== Casein kinase I homolog HRR25 (HRR25), Saccharomyces cerevisiae [P29295] ==

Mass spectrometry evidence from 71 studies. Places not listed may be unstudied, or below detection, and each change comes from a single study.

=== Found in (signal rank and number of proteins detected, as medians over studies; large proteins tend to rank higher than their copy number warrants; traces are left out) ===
- cultured cells; rank 1500 of 3400 (60 studies, middle half 1200 to 1800)
- meiotic cells; rank 1600 of 2600 (1 study)
- colonies; rank 1700 of 2500 (1 study)

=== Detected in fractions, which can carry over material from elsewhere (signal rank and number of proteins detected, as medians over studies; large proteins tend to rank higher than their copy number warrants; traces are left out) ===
- cultured cells, crude membranes; rank 530 of 3500 (1 study)
- cultured cells, carbonate-washed membranes; rank 600 of 2900 (1 study)
- cultured cells, nucleus; rank 680 of 3400 (1 study)
- cultured cells, chromatin; rank 930 of 4300 (2 studies, 840 to 1000)
- cultured cells, 78,000 g pellet; rank 840 of 2800 (1 study)

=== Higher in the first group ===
- 12 °C vs 30 °C — Saccharomyces cerevisiae bioethanol strain Ethanol Red grown in anaerobic glucose-limited chemostats — 4.4x (n=3)
- 10 h vs 0 h in sporulation medium — diploid SK1 budding yeast cells — 1.8x (n=3)

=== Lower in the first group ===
- ndt80 deletion vs wild type, both at 10 h in sporulation medium — diploid SK1 budding yeast cells — 2x (n=3)

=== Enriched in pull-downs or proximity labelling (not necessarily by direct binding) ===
- Dhh1-TAP pull-down vs total extract — TAP-tag purifications from Saccharomyces cerevisiae cells vs total protein extract of Saccharomyces cerevisiae cells — 430x (n=3)
- Lsm1-TAP pull-down vs total extract — TAP-tag purifications from Saccharomyces cerevisiae cells vs total protein extract of Saccharomyces cerevisiae cells — 49x (n=3)
- Lsm7-TAP pull-down vs total extract — TAP-tag purifications from Saccharomyces cerevisiae cells vs total protein extract of Saccharomyces cerevisiae cells — 68x (n=3)
- GFP-Atg11 pull-down vs GFP alone — anti-GFP pull-downs from phosphate-starved Saccharomyces cerevisiae cells — 4.2x (n=4)
- Pex3-TurboID pull-down vs control without TurboID, both with 100 µM biotin for 3 h — streptavidin pull-downs from Saccharomyces cerevisiae cells overexpressing Pex3 under the TEF1 promoter, grown in YPAD with biotin — quantified only in Pex3-TurboID (n=3)
- microcystin-LR beads (rapamycin-treated cells) vs empty beads — pull-downs from Saccharomyces cerevisiae cell lysates — 3.3x (n=3)
- microcystin-LR beads (exponentially growing cells) vs empty beads — pull-downs from Saccharomyces cerevisiae cell lysates — 3.5x (n=3)

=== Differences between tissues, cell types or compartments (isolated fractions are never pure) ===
- pellet vs supernatant fraction, unstressed — high-speed sedimentation fractions of cross-linked lysate of Saccharomyces cerevisiae cells expressing Myc-tagged Tpk3 — 1.5x higher (n=3)

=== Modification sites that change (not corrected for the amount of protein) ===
- S330 phosphorylation (P29295): 8 days of starvation vs exponential growth, both untreated — Saccharomyces cerevisiae cells grown in SD medium — 15x higher (n=3)
- S330 phosphorylation (P29295): starvation vs exponential growth — Saccharomyces cerevisiae BY4741 cells — 4.1x higher (n=2)